G6PGH1 (6-phosphogluconate dehydrogenase, decarboxylating 1), Oryza sativa [Q9LI00]

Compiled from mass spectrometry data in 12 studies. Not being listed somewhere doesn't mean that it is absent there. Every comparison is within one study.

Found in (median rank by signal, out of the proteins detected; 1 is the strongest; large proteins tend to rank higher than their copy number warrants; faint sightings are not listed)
- shoot (Oryza sativa with Rhizoctonia solani) [no. 56 of 4300 (1 study)]
- shoot [no. 59 of 4300 (1 study)]
- seedling [no. 100 of 4200 (1 study)]
- leaf [no. 220 of 4500 (8 studies, middle half 200 to 260)]
- anther [no. 160 of 1700 (1 study)]
- leaf (Oryza sativa with Magnaporthe oryzae) [no. 200 of 2300 (1 study)]
- seed [no. 620 of 6000 (1 study)]
- leaf (Oryza sativa with Schizotetranychus oryzae) [no. 190 of 510 (1 study)]
- cultured cells [no. 370 of 1900 (1 study)]

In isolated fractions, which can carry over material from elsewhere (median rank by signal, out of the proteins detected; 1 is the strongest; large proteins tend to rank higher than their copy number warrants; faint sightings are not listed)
- shoot, extracellular vesicles (Oryza sativa with Rhizoctonia solani) [no. 290 of 3300 (1 study)]
- shoot, extracellular vesicles [no. 320 of 3900 (1 study)]

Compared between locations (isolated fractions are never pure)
- seed vs leaf [Oryza sativa]: 3× lower (n=3)